# Early-stage esophageal squamous cell carcinoma versus adjacent normal mucosa in humans: polar metabolites (targeted HILIC LC-MS/MS, positive mode)

Tumour tissue from early-stage esophageal squamous cell carcinoma was compared with mucosa taken about 5 cm from the tumour in surgical patients. Both were snap-frozen, extracted with acetonitrile–methanol–water and quantified by targeted LC-MS/MS against isotope-labelled internal standards. The study's wider aim was to find metabolic changes in the tumour that might also show up in blood or urine.

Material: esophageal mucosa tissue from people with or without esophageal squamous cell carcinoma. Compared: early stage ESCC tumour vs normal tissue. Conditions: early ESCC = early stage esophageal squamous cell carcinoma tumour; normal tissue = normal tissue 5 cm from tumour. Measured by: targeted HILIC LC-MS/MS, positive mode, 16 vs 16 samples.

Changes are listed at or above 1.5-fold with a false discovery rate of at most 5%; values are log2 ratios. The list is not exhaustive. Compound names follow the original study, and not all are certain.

Of 163 compounds tested, 36 were higher and 9 lower in “early ESCC” than in “normal tissue”.

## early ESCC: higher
- Cystathionine	+3.1, 15/16 agree
- N1-Methylnicotinamide	+2.8, 15/16 agree
- N-Acetylputrescine	+2.5, 15/16 agree
- Riboflavin	+2.4, 15/16 agree
- 5-Hydroxylysine	+2.3, 15/16 agree
- Kynurenine	+2.1, 15/16 agree
- 1-Methylnicotinamide	+2.1, 16/16 agree
- S-Adenosylmethionine	+1.5, 14/16 agree
- Leucyl-valine	+1.5, 13/16 agree
- Cysteinesulfinic acid	+1.4, 14/16 agree
- Nicotinamide	+1.3, 15/16 agree
- Thiamine	+1.2, 14/16 agree
- D-Alanyl-D-alanine	+1.1, 15/16 agree
- Betaine	+1.1, 14/16 agree
- Ethanolamine	+1.1, 15/16 agree
- Methionine sulfoxide	+1.1, 13/16 agree
- 5'-Methylthioadenosine	+1.0, 14/16 agree
- AMP	+1.0, 15/16 agree
- Asparagine	+1.0, 16/16 agree
- N-Acetylglucosamine	+1.0, 14/15 agree
- 2'-O-Methylguanosine	+1.0, 15/16 agree
- Aspartyl-phenylalanine	+1.0, 14/16 agree
- 4-(Trimethylammonio)butanoic acid	+1.0, 16/16 agree
- Proline	+0.9, 15/16 agree
- N-Acetylglucosaminylasparagine	+0.8, 16/16 agree
- CDP-choline	+0.8, 15/16 agree
- gamma-Glutamylmethionine	+0.8, 15/16 agree
- Glutamic acid	+0.8, 16/16 agree
- S-Adenosylhomocysteine	+0.8, 15/16 agree
- Leucine	+0.8, 15/16 agree
- Thiamine pyrophosphate	+0.7, 15/16 agree
- Methionine	+0.7, 15/16 agree
- Adrenosterone	+0.7, 16/16 agree
- Sorbitol	+0.7, 13/16 agree
- Glycerophosphocholine	+0.6, 14/16 agree
- 5alpha-Pregnane-3,20-dione	+0.6, 13/16 agree

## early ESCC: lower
- 3-Aminoisobutyric acid	-1.9, 14/16 agree
- Acetylcholine	-1.6, 13/16 agree
- Cytidine	-1.3, 12/16 agree
- Imidazoleacetic acid	-1.2, 15/16 agree
- Nicotinamide mononucleotide	-1.1, 12/16 agree
- 2-Aminoadipic acid	-1.1, 13/16 agree
- Argininosuccinic acid	-0.9, 13/16 agree
- Homoarginine	-0.6, 14/16 agree
- Carnosine	-0.6, 14/16 agree

Kynurenine rises about 4-fold, consistent with increased tryptophan breakdown by enzymes such as IDO1, which tumours often induce. Methylnicotinamide, the product of nicotinamide N-methyltransferase, is up strongly; it is listed under two names that refer to the same compound. Methionine-cycle and transsulfuration intermediates (S-adenosylmethionine, S-adenosylhomocysteine, 5'-methylthioadenosine, cystathionine) also rise, while carnosine, typical of muscle, is lower in tumour, possibly reflecting a different mix of tissue layers in the two samples.